Title: TCDM_04186 (2-oxoisovalerate dehydrogenase subunit alpha), Trypanosoma cruzi

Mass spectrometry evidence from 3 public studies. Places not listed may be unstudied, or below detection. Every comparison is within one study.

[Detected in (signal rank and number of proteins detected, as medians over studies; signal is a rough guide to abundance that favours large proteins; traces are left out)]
cultured cells  #610 of 3200 (3 studies, 520 to 670)
cultured cells (Trypanosoma cruzi with Rattus norvegicus)  #830 of 3100 (1 study)
cultured cells  #800 of 1900 (1 study)

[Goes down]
amastigotes vs epimastigotes, in Trypanosoma cruzi Sylvio X10 amastigotes purified from infected H9-C2 cardiomyocyte cultures vs Trypanosoma cruzi Sylvio X10 epimastigotes from axenic culture: 1.4-fold (n=4)
cell-derived trypomastigotes vs epimastigotes, in Trypanosoma cruzi Sylvio X10 cell culture-derived trypomastigotes from infected H9-C2 cardiomyocyte cultures vs Trypanosoma cruzi Sylvio X10 epimastigotes from axenic culture: 3.1-fold (n=4)